# Saccharomyces cerevisiae Mitochondrial acidic protein MAM33 (MAM33)

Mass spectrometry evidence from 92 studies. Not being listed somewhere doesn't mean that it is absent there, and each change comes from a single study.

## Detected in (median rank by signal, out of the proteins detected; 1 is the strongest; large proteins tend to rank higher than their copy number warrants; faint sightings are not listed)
  colonies | rank 290 of 2500 (1 study)
  meiotic cells | rank 510 of 2600 (1 study)
  cultured cells | rank 820 of 3000 (76 studies, middle half 610 to 1200)

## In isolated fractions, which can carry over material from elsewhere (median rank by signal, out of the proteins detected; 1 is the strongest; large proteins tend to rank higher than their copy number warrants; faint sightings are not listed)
  cultured cells, mitochondria | rank 170 of 2700 (6 studies, 71 to 510)
  cultured cells, 3,000 g pellet | rank 290 of 3900 (1 study)
  cultured cells, 1,000 g pellet | rank 330 of 3900 (1 study)
  cultured cells, nucleus | rank 300 of 3300 (1 study)
  cultured cells, vacuoles | rank 280 of 2100 (1 study)
  cultured cells, 6,000 g pellet | rank 680 of 4000 (1 study)
  cultured cells, soluble fraction | rank 660 of 2700 (2 studies, 600 to 730)

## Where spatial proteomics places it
  mitochondrion | yeast cells

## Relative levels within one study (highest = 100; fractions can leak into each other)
  fractions of cultured cells: 3,000 g pellet 100, 1,000 g pellet 68, 6,000 g pellet 28, 12,000 g pellet 1

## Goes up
  ethanol vs glucose as carbon source, wild type [Saccharomyces cerevisiae cells]: 2.8x (n=4)
  oleate vs glucose as carbon source [whole cells of Saccharomyces cerevisiae strain BY4741]: 1.6x (n=4)

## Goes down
  2 h recovery vs YPE growth, wild type [Saccharomyces cerevisiae cells]: 1.9x (n=3)
  10 h vs 0 h in sporulation medium [diploid SK1 budding yeast cells]: 1.8x (n=3)
  spe1 deletion vs wild type, both under 6 h nitrogen starvation [Saccharomyces cerevisiae BY4741 yeast cells]: 2.6x (n=4)
  PMR1 deletion vs wild type [Saccharomyces cerevisiae cells grown on synthetic minimal glucose medium for 24 h]: 1.3x (n=3)

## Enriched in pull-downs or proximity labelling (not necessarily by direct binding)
  wild-type uS5-FTP pull-down vs FTP alone [FTP affinity purifications from Saccharomyces cerevisiae cells]: 34x (n=4)
  FLAG-tagged Jlp2 pull-down vs HA-tagged Jlp2 control [anti-FLAG pull-downs from Saccharomyces cerevisiae cells]: 20x (n=4)

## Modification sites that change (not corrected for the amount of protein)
  T17 phosphorylation (P40513): nitrogen starvation vs exponential growth, wild type [Saccharomyces cerevisiae wild-type cells grown in synthetic dextrose complete medium]: 2.8x lower (n=6)